## deoC – Deoxyribose-phosphate aldolase, Staphylococcus aureus

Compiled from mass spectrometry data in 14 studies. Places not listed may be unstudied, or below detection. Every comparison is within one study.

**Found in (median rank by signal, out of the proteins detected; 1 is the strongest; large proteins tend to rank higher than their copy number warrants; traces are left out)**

  cultured cells | no. 200 of 1500 (12 studies, middle half 180 to 330)

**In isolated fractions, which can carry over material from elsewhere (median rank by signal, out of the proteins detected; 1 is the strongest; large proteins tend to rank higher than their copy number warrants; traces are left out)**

  cultured cells, cell surface | no. 100 of 750 (1 study)
  cultured cells, culture medium | no. 410 of 1400 (1 study)

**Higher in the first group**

  Staphylococcus aureus USA300 JE2 strains grown in Mueller-Hinton broth; monensin-resistant mutant 2 vs susceptible parent strain: 1.5x (n=2)
  Staphylococcus aureus USA300 JE2 strains grown in Mueller-Hinton broth; monensin-resistant mutant 3 vs susceptible parent strain: 1.6x (n=2)
  Staphylococcus aureus NCTC 8325 cultures in stationary growth phase; 3.13 µM I16 vs DMSO, stationary phase: 1.5x (n=3)
  cells of Staphylococcus aureus USA300 LAC grown in TSB; 6 h vs 3 h of growth: 2.2x (n=4)
  cells of Staphylococcus aureus USA300 LAC grown in TSB; 16 h vs 3 h of growth: 4x (n=4)
  secreted proteins from Staphylococcus aureus USA300 LAC cultures grown in TSB; 16 h vs 3 h of growth: 2.7x (n=4)

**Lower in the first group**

  S. aureus Newman cultured in TSB; crizotinib (0.5x MIC, 1 h) vs untreated: 1.9x (n=3)
  S. aureus Newman cultured in TSB; crizotinib (0.5x MIC, 2 h) vs untreated: 1.8x (n=3)
  ciprofloxacin-resistant Staphylococcus aureus (strain NCTC 8325 background); A549 cell infection environment vs TSB medium: 1.9x (n=3)
  ciprofloxacin-sensitive Staphylococcus aureus (strain NCTC 8325 background); A549 cell infection environment vs TSB medium: 2x (n=3)
  Staphylococcus aureus USA300 LAC wild-type cells grown in TSB; 500 µM 2,2-dipyridyl (6 h) vs untreated: 1.7x (n=3)
  Staphylococcus aureus JE2 (MRSA) cultures grown on agar; growth on bovine serum vs growth on BHI: 1.5x (n=5)
  Staphylococcus aureus JE2 (MRSA) cultures grown on agar; growth in milk vs growth on BHI: 2.5x (n=5)
  Staphylococcus aureus JE2 (MRSA) cultures grown on agar; growth in milk vs growth on bovine serum: 1.5x (n=5)